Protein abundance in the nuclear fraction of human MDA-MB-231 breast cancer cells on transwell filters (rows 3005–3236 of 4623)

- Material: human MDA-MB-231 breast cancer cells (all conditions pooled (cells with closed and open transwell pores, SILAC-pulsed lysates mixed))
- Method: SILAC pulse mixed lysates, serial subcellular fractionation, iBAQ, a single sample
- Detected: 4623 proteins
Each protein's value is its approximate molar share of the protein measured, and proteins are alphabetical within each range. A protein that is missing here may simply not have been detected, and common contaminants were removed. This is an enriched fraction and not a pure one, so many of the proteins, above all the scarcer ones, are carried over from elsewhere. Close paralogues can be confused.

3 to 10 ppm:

| Gene name | Protein id | Protein name | Known location |
| --- | --- | --- | --- |
| ACTR5 | Q9H9F9 | Actin-related protein 5 | nucleus and cytoplasm |
| ACTR8 | Q9H981 | Actin-related protein 8 | nucleus and chromosome |
| ADAM8 | P78325 | Disintegrin and metalloproteinase domain-containing protein 8 | membrane |
| AFF4 | Q9UHB7 | AF4/FMR2 family member 4 | nucleus and chromosome |
| ALDH3A2 | P51648 | Aldehyde dehydrogenase family 3 member A2 | microsome membrane and endoplasmic reticulum |
| ANAPC1 | Q9H1A4 | Anaphase-promoting complex subunit 1 |  |
| ANKFY1 | Q9P2R3 | Rabankyrin-5 | cytoplasm and endosome membrane |
| ARF5 | P84085 | ADP-ribosylation factor 5 | Golgi and cytoplasm |
| ARID2 | Q68CP9 | AT-rich interactive domain-containing protein 2 | nucleus |
| ARL8A | Q96BM9 | ADP-ribosylation factor-like protein 8A | late endosome membrane and lysosome |
| ARMCX3 | Q9UH62 | Armadillo repeat-containing X-linked protein 3 | mitochondrion and cytoplasm |
| ATP6V1B2 | P21281 | V-type proton ATPase subunit B, brain isoform | apical cell membrane and melanosome |
| AUP1 | Q9Y679 | Lipid droplet-regulating VLDL assembly factor AUP1 | endoplasmic reticulum and lipid droplet |
| BAZ2A | Q9UIF9 | Bromodomain adjacent to zinc finger domain protein 2A | nucleus and nucleolus |
| BMP2K | Q9NSY1 | BMP-2-inducible protein kinase | nucleus |
| BPTF | Q12830 | Nucleosome-remodeling factor subunit BPTF | cytoplasm and nucleus |
| BRAT1 | Q6PJG6 | Integrator complex assembly factor BRAT1 | nucleus and cytoplasm |
| BRD2 | P25440 | Bromodomain-containing protein 2 | nucleus and chromosome |
| C11orf68 | Q9H3H3 | UPF0696 protein C11orf68 |  |
| C9orf78 | Q9NZ63 | Splicing factor C9orf78 | nucleus and chromosome |
| CARS1 | P49589 | Cysteine--tRNA ligase, cytoplasmic | cytoplasm |
| CAT | P04040 | Catalase | peroxisome |
| CCNA2 | P20248 | Cyclin-A2 | nucleus and cytoplasm |
| CCNH | P51946 | Cyclin-H | nucleus |
| CCNL1 | Q9UK58 | Cyclin-L1 | nucleus and nucleoplasm |
| CDA | P32320 | Cytidine deaminase |  |
| CDC34 | P49427 | Ubiquitin-conjugating enzyme E2 R1 | cytoplasm and nucleus |
| CDK13 | Q14004 | Cyclin-dependent kinase 13 | nucleus |
| CENPH | Q9H3R5 | Centromere protein H | nucleus and chromosome |
| CENPK | Q9BS16 | Centromere protein K | nucleus and chromosome |
| CENPP | Q6IPU0 | Centromere protein P | nucleus and chromosome |
| CEP43 | O95684 | Centrosomal protein 43 | cytoplasm and cytoskeleton |
| CHCHD2/CHCHD2P9 | Q9Y6H1 | Coiled-coil-helix-coiled-coil-helix domain-containing protein 2 | nucleus and mitochondrion |
| CHMP3 | Q9Y3E7 | Charged multivesicular body protein 3 | cytoplasm and cytosol |
| CHUK | O15111 | Inhibitor of nuclear factor kappa-B kinase subunit alpha | cytoplasm and nucleus |
| CLEC3B | P05452 | Tetranectin | secreted |
| CLUH | O75153 | Clustered mitochondria protein homolog | cytoplasm and cytoplasmic granule |
| CMTM6 | Q9NX76 | CKLF-like MARVEL transmembrane domain-containing protein 6 | cell membrane and early endosome membrane |
| CNOT10 | Q9H9A5 | CCR4-NOT transcription complex subunit 10 | cytoplasm and nucleus |
| CNOT2 | Q9NZN8 | CCR4-NOT transcription complex subunit 2 | cytoplasm and nucleus |
| COMMD2 | Q86X83 | COMM domain-containing protein 2 | cytoplasm |
| COMMD9 | Q9P000 | COMM domain-containing protein 9 | nucleus and cytoplasmic vesicle |
| CUTA | O60888 | Protein CutA |  |
| CUTC | Q9NTM9 | Copper homeostasis protein cutC homolog | cytoplasm and nucleus |
| DCAF7 | P61962 | DDB1- and CUL4-associated factor 7 | cytoplasm and nucleus |
| DECR2 | Q9NUI1 | Peroxisomal 2,4-dienoyl-CoA reductase [(3E)-enoyl-CoA-producing] | peroxisome |
| DIAPH2 | O60879 | Protein diaphanous homolog 2 | cytoplasm and cytosol |
| DNAJC3 | Q13217 | DnaJ homolog subfamily C member 3 | endoplasmic reticulum |
| DNM1 | Q05193 | Dynamin-1 | cell membrane and membrane |
| DOCK9 | Q9BZ29 | Dedicator of cytokinesis protein 9 | endomembrane system |
| DRAP1 | Q14919 | Dr1-associated corepressor | nucleus |
| DVL2 | O14641 | Segment polarity protein dishevelled homolog DVL-2 | cell membrane and cytoplasm |
| EARS2 | Q5JPH6 | Nondiscriminating glutamyl-tRNA synthetase EARS2, mitochondrial | mitochondrion |
| EDIL3 | O43854 | EGF-like repeat and discoidin I-like domain-containing protein 3 | secreted |
| EEFSEC | P57772 | Selenocysteine-specific elongation factor | cytoplasm and nucleus |
| EGLN1 | Q9GZT9 | Egl nine homolog 1 | cytoplasm and nucleus |
| EHMT2 | Q96KQ7 | Histone-lysine N-methyltransferase EHMT2 | nucleus and chromosome |
| ENDOG | Q14249 | Endonuclease G, mitochondrial | mitochondrion |
| EPM2AIP1 | Q7L775 | EPM2A-interacting protein 1 | endoplasmic reticulum |
| EPN1 | Q9Y6I3 | Epsin-1 | cytoplasm and cell membrane |
| ERGIC1 | Q969X5 | Endoplasmic reticulum-Golgi intermediate compartment protein 1 | endoplasmic reticulum and Golgi |
| ERO1A | Q96HE7 | ERO1-like protein alpha | endoplasmic reticulum and Golgi |
| ESS2 | Q96DF8 | Splicing factor ESS-2 homolog | nucleus |
| ETFA | P13804 | Electron transfer flavoprotein subunit alpha, mitochondrial | mitochondrion |
| ETFB | P38117 | Electron transfer flavoprotein subunit beta | mitochondrion |
| EXOC6B | Q9Y2D4 | Exocyst complex component 6B |  |
| FBXO30 | Q8TB52 | F-box only protein 30 |  |
| FBXO38 | Q6PIJ6 | F-box only protein 38 | cytoplasm and cytosol |
| FBXO7 | Q9Y3I1 | F-box only protein 7 | cytoplasm and nucleus |
| FKBP9 | O95302 | Peptidyl-prolyl cis-trans isomerase FKBP9 | endoplasmic reticulum |
| FMNL2 | Q96PY5 | Formin-like protein 2 | cytoplasm |
| GADD45GIP1 | Q8TAE8 | Large ribosomal subunit protein mL64 | mitochondrion and nucleus |
| GAMT | Q14353 | Guanidinoacetate N-methyltransferase |  |
| GBE1 | Q04446 | 1,4-alpha-glucan-branching enzyme |  |
| GEMIN4 | P57678 | Gem-associated protein 4 | cytoplasm and nucleus |
| GGA1 | Q9UJY5 | ADP-ribosylation factor-binding protein GGA1 | Golgi and endosome membrane |
| GIT1 | Q9Y2X7 | ARF GTPase-activating protein GIT1 | cytoplasm and synapse |
| GOLM1 | Q8NBJ4 | Golgi membrane protein 1 | Golgi |
| GOSR2 | O14653 | Golgi SNAP receptor complex member 2 | Golgi and endoplasmic reticulum |
| GPATCH11 | Q8N954 | G patch domain-containing protein 11 | chromosome and centromere |
| GPR89B/GPR89A | P0CG08 | Golgi pH regulator B | Golgi |
| GTF2A2 | P52657 | Transcription initiation factor IIA subunit 2 | nucleus |
| GTF2F1 | P35269 | General transcription factor IIF subunit 1 | nucleus |
| H2BC1 | Q96A08 | Histone H2B type 1-A | nucleus and chromosome |
| HAUS4 | Q9H6D7 | HAUS augmin-like complex subunit 4 | cytoplasm and cytoskeleton |
| HMGXB4 | Q9UGU5 | HMG domain-containing protein 4 | nucleus |
| HSPA4L | O95757 | Heat shock 70 kDa protein 4L | cytoplasm and nucleus |
| IKBKB | O14920 | Inhibitor of nuclear factor kappa-B kinase subunit beta | cytoplasm and nucleus |
| ING5 | Q8WYH8 | Inhibitor of growth protein 5 | nucleus and chromosome |
| INPP1 | P49441 | Inositol polyphosphate 1-phosphatase |  |
| INTS6 | Q9UL03 | Integrator complex subunit 6 | nucleus and chromosome |
| INTS8 | Q75QN2 | Integrator complex subunit 8 | nucleus and chromosome |
| IRF2BP1 | Q8IU81 | Interferon regulatory factor 2-binding protein 1 | nucleus |
| IRF3 | Q14653 | Interferon regulatory factor 3 | cytoplasm and nucleus |
| IRS2 | Q9Y4H2 | Insulin receptor substrate 2 | cytoplasm and cytosol |
| ITGAV | P06756 | Integrin alpha-V | cell membrane and cell junction |
| ITGB5 | P18084 | Integrin beta-5 | cell membrane |
| IWS1 | Q96ST2 | Protein IWS1 homolog | nucleus |
| KEAP1 | Q14145 | Kelch-like ECH-associated protein 1 | cytoplasm and nucleus |
| KIAA1671 | Q9BY89 | Uncharacterized protein KIAA1671 |  |
| KIN | O60870 | DNA/RNA-binding protein KIN17 | nucleus and cytoplasm |
| KIRREL1 | Q96J84 | Kin of IRRE-like protein 1 | cell membrane |
| KNOP1 | Q1ED39 | Lysine-rich nucleolar protein 1 | nucleus and nucleolus |
| LAMB3 | Q13751 | Laminin subunit beta-3 | secreted and extracellular space |
| LPCAT1 | Q8NF37 | Lysophosphatidylcholine acyltransferase 1 | endoplasmic reticulum and Golgi |
| LRBA | P50851 | Lipopolysaccharide-responsive and beige-like anchor protein | cell membrane and endoplasmic reticulum |
| LYPLAL1 | Q5VWZ2 | Lysophospholipase-like protein 1 | cytoplasm and cytosol |
| MALT1 | Q9UDY8 | Mucosa-associated lymphoid tissue lymphoma translocation protein 1 | cytoplasm and perinuclear region |
| MED14 | O60244 | Mediator of RNA polymerase II transcription subunit 14 | nucleus |
| MED19 | A0JLT2 | Mediator of RNA polymerase II transcription subunit 19 | nucleus |
| MIX23 | Q4VC31 | Protein MIX23 |  |
| MLH1 | P40692 | DNA mismatch repair protein Mlh1 | nucleus and chromosome |
| MLKL | Q8NB16 | Mixed lineage kinase domain-like protein | cytoplasm and cell membrane |
| MLLT1 | Q03111 | Protein ENL | nucleus |
| MROH1 | Q8NDA8 | Maestro heat-like repeat-containing protein family member 1 | lysosome |
| MRPL27 | Q9P0M9 | Large ribosomal subunit protein bL27m | mitochondrion |
| MRPL49 | Q13405 | Large ribosomal subunit protein mL49 | mitochondrion |
| MRPS2 | Q9Y399 | Small ribosomal subunit protein uS2m | mitochondrion |
| MRPS6 | P82932 | Small ribosomal subunit protein bS6m | mitochondrion |
| MRPS7 | Q9Y2R9 | Small ribosomal subunit protein uS7m | mitochondrion |
| MTMR14 | Q8NCE2 | Phosphatidylinositol-3,5-bisphosphate 3-phosphatase MTMR14 | cytoplasm |
| MYO9B | Q13459 | Unconventional myosin-IXb | cytoplasm and cell cortex |
| MZT2A/MZT2B | Q6P582 | Mitotic-spindle organizing protein 2A | cytoplasm and cytoskeleton |
| NAA50 | Q9GZZ1 | N-alpha-acetyltransferase 50 | cytoplasm and nucleus |
| NACC2 | Q96BF6 | Nucleus accumbens-associated protein 2 | nucleus |
| NCAPH2 | Q6IBW4 | Condensin-2 complex subunit H2 | nucleus and chromosome |
| NCOR2 | Q9Y618 | Nuclear receptor corepressor 2 | nucleus |
| NEDD4L | Q96PU5 | E3 ubiquitin-protein ligase NEDD4-like | cytoplasm and Golgi |
| NEU1 | Q99519 | Sialidase-1 | lysosome and cell membrane |
| NFKB1 | P19838 | Nuclear factor NF-kappa-B p105 subunit | cytoplasm and nucleus |
| NFS1 | Q9Y697 | Cysteine desulfurase | mitochondrion and cytoplasm |
| NFXL1 | Q6ZNB6 | NF-X1-type zinc finger protein NFXL1 | membrane |
| NOL12 | Q9UGY1 | Nucleolar protein 12 | nucleus and nucleolus |
| NOL8 | Q76FK4 | Nucleolar protein 8 | nucleus and nucleolus |
| NRM | Q8IXM6 | Nurim | nucleus |
| NSD3 | Q9BZ95 | Histone-lysine N-methyltransferase NSD3 | nucleus and chromosome |
| NT5DC2 | Q9H857 | 5'-nucleotidase domain-containing protein 2 | cytoplasm |
| NUBPL | Q8TB37 | Iron-sulfur cluster transfer protein NUBPL | mitochondrion |
| NUDCD2 | Q8WVJ2 | NudC domain-containing protein 2 | chromosome and centromere |
| NUDT16 | Q96DE0 | U8 snoRNA-decapping enzyme | nucleus and nucleoplasm |
| NUP210 | Q8TEM1 | Nuclear pore membrane glycoprotein 210 | nucleus and nuclear pore complex |
| OSBPL10 | Q9BXB5 | Oxysterol-binding protein-related protein 10 | cytoplasm and cytoskeleton |
| OSBPL8 | Q9BZF1 | Oxysterol-binding protein-related protein 8 | endoplasmic reticulum and nucleus |
| PARL | Q9H300 | Presenilin-associated rhomboid-like protein, mitochondrial | mitochondrion and nucleus |
| PARN | O95453 | Poly(A)-specific ribonuclease PARN | nucleus and cytoplasm |
| PCNT | O95613 | Pericentrin | cytoplasm and cytoskeleton |
| PDE12 | Q6L8Q7 | 2',5'-phosphodiesterase 12 | mitochondrion |
| PDF | Q9HBH1 | Peptide deformylase, mitochondrial | mitochondrion |
| PHKA1 | P46020 | Phosphorylase b kinase regulatory subunit alpha, skeletal muscle isoform | cell membrane |
| PHRF1 | Q9P1Y6 | PHD and RING finger domain-containing protein 1 |  |
| PI4K2A | Q9BTU6 | Phosphatidylinositol 4-kinase type 2-alpha | Golgi and membrane raft |
| PIGK | Q92643 | GPI-anchor transamidase | endoplasmic reticulum |
| PIGT | Q969N2 | GPI-anchor transamidase component PIGT | endoplasmic reticulum |
| PITRM1 | Q5JRX3 | Presequence protease, mitochondrial | mitochondrion |
| PLOD2 | O00469 | Procollagen-lysine,2-oxoglutarate 5-dioxygenase 2 | rough endoplasmic reticulum membrane |
| PPCDC | Q96CD2 | Phosphopantothenoylcysteine decarboxylase |  |
| PPL | O60437 | Periplakin | cell junction and desmosome |
| PPP6R3 | Q5H9R7 | Serine/threonine-protein phosphatase 6 regulatory subunit 3 | cytoplasm and nucleus |
| PRKCI | P41743 | Protein kinase C iota type | cytoplasm and membrane |
| PRPSAP2 | O60256 | Phosphoribosyl pyrophosphate synthase-associated protein 2 |  |
| PWWP2A | Q96N64 | PWWP domain-containing protein 2A | nucleus |
| RAD18 | Q9NS91 | E3 ubiquitin-protein ligase RAD18 | nucleus and cytoplasm |
| RAF1 | P04049 | RAF proto-oncogene serine/threonine-protein kinase | cytoplasm and cell membrane |
| RAI1 | Q7Z5J4 | Retinoic acid-induced protein 1 | cytoplasm and nucleus |
| RASSF7 | Q02833 | Ras association domain-containing protein 7 | cytoplasm and cytoskeleton |
| RBBP6 | Q7Z6E9 | E3 ubiquitin-protein ligase RBBP6 | nucleus and nucleolus |
| RBM19 | Q9Y4C8 | Probable RNA-binding protein 19 | nucleus and nucleolus |
| RBM47 | A0AV96 | RNA-binding protein 47 | nucleus and cytoplasm |
| RCN2 | Q14257 | Reticulocalbin-2 | endoplasmic reticulum |
| RFX5 | P48382 | DNA-binding protein RFX5 | nucleus |
| RHEB | Q15382 | GTP-binding protein Rheb | endomembrane system and lysosome |
| RNASEH2C | Q8TDP1 | Ribonuclease H2 subunit C | nucleus |
| RO60 | P10155 | RNA-binding protein RO60 | cytoplasm |
| ROCK1 | Q13464 | Rho-associated protein kinase 1 | cytoplasm and cytoskeleton |
| RPP25 | Q9BUL9 | Ribonuclease P protein subunit p25 | nucleus and nucleolus |
| RPS6KB2 | Q9UBS0 | Ribosomal protein S6 kinase beta-2 | cytoplasm and nucleus |
| RSBN1L | Q6PCB5 | Lysine-specific demethylase RSBN1L | nucleus |
| RTN4 | Q9NQC3 | Reticulon-4 | endoplasmic reticulum and cell membrane |
| SAP30BP | Q9UHR5 | SAP30-binding protein | nucleus |
| SCRIB | Q14160 | Protein scribble homolog | cell membrane and cell junction |
| SCYL2 | Q6P3W7 | SCY1-like protein 2 | cytoplasmic vesicle and clathrin-coated vesicle |
| SEC16A | O15027 | Protein transport protein Sec16A | endoplasmic reticulum and Golgi |
| SETD1A | O15047 | Histone-lysine N-methyltransferase SETD1A | nucleus and chromosome |
| SFXN4 | Q6P4A7 | Sideroflexin-4 | mitochondrion |
| SGPP1 | Q9BX95 | Sphingosine-1-phosphate phosphatase 1 | endoplasmic reticulum and cell membrane |
| SIPA1L1 | O43166 | Signal-induced proliferation-associated 1-like protein 1 | cytoplasm and cytoskeleton |
| SIPA1L3 | O60292 | Signal-induced proliferation-associated 1-like protein 3 | apical cell membrane |
| SLC20A1 | Q8WUM9 | Sodium-dependent phosphate transporter 1 | cell membrane |
| SLU7 | O95391 | Pre-mRNA-splicing factor SLU7 | nucleus and cytoplasm |
| SMAD5/SMAD1 | Q99717 | Mothers against decapentaplegic homolog 5 | cytoplasm and nucleus |
| SMS | P52788 | Spermine synthase |  |
| SORBS3 | O60504 | Vinexin | cell junction and cytoplasm |
| SPTLC2 | O15270 | Serine palmitoyltransferase 2 | endoplasmic reticulum |
| STX18 | Q9P2W9 | Syntaxin-18 | endoplasmic reticulum and Golgi |
| STX8 | Q9UNK0 | Syntaxin-8 | membrane |
| SYNC | Q9H7C4 | Syncoilin | cytoplasm and perinuclear region |
| SZRD1 | Q7Z422 | SUZ RNA-binding domain-containing |  |
| TAF6 | P49848 | Transcription initiation factor TFIID subunit 6 | nucleus |
| TAF7 | Q15545 | Transcription initiation factor TFIID subunit 7 | nucleus |
| TBC1D10A | Q9BXI6 | TBC1 domain family member 10A | cell projection and microvillus |
| TCF20 | Q9UGU0 | Transcription factor 20 | nucleus |
| TCF25 | Q9BQ70 | Ribosome quality control complex subunit TCF25 | nucleus and cytoplasm |
| TFB1M | Q8WVM0 | Dimethyladenosine transferase 1, mitochondrial | mitochondrion |
| TMEM201 | Q5SNT2 | Transmembrane protein 201 | nucleus and cytoplasm |
| TMEM63B | Q5T3F8 | Mechanosensitive cation channel TMEM63B | cell membrane and endoplasmic reticulum |
| TMTC3 | Q6ZXV5 | Protein O-mannosyl-transferase TMTC3 | membrane and endoplasmic reticulum |
| TNFRSF10B | O14763 | Tumor necrosis factor receptor superfamily member 10B | membrane |
| TOM1 | O60784 | Target of Myb1 membrane trafficking protein | cytoplasm and endosome membrane |
| TRAM1 | Q15629 | Translocating chain-associated membrane protein 1 | endoplasmic reticulum |
| TRIM32 | Q13049 | E3 ubiquitin-protein ligase TRIM32 | cytoplasm and mitochondrion |
| TUBB1 | Q9H4B7 | Tubulin beta-1 chain | cytoplasm and cytoskeleton |
| UBXN7 | O94888 | UBX domain-containing protein 7 | nucleus |
| UGDH | O60701 | UDP-glucose 6-dehydrogenase |  |
| UHRF2 | Q96PU4 | E3 ubiquitin-protein ligase UHRF2 | nucleus and chromosome |
| UTP25 | Q68CQ4 | U3 small nucleolar RNA-associated protein 25 homolog | nucleus and nucleolus |
| VIRMA | Q69YN4 | Protein virilizer homolog | nucleus and nucleoplasm |
| VPS16 | Q9H269 | Vacuolar protein sorting-associated protein 16 homolog | late endosome membrane and lysosome |
| VPS25 | Q9BRG1 | Vacuolar protein-sorting-associated protein 25 | cytoplasm and endosome membrane |
| VPS29 | Q9UBQ0 | Vacuolar protein sorting-associated protein 29 | cytoplasm and membrane |
| VPS35 | Q96QK1 | Vacuolar protein sorting-associated protein 35 | cytoplasm and membrane |
| WDR26 | Q9H7D7 | WD repeat-containing protein 26 | cytoplasm and nucleus |
| WDR45 | Q9Y484 | WD repeat domain phosphoinositide-interacting protein 4 | preautophagosomal structure and cytoplasm |
| XPC | Q01831 | DNA repair protein complementing XP-C cells | nucleus and chromosome |
| ZDHHC20 | Q5W0Z9 | Palmitoyltransferase ZDHHC20 | Golgi and cell membrane |
| ZDHHC5 | Q9C0B5 | Palmitoyltransferase ZDHHC5 | cell membrane and synapse |
| ZNF143 | P52747 | Zinc finger protein 143 | nucleus |
| ZNF148 | Q9UQR1 | Zinc finger protein 148 | nucleus |
| ZNF24 | P17028 | Zinc finger protein 24 | nucleus |
| ZNF281 | Q9Y2X9 | Zinc finger protein 281 | nucleus |
| ZNF318 | Q5VUA4 | Zinc finger protein 318 | nucleus |
| ZNF384 | Q8TF68 | Zinc finger protein 384 | nucleus |
| ZNF622 | Q969S3 | Cytoplasmic 60S subunit biogenesis factor ZNF622 | cytoplasm and nucleus |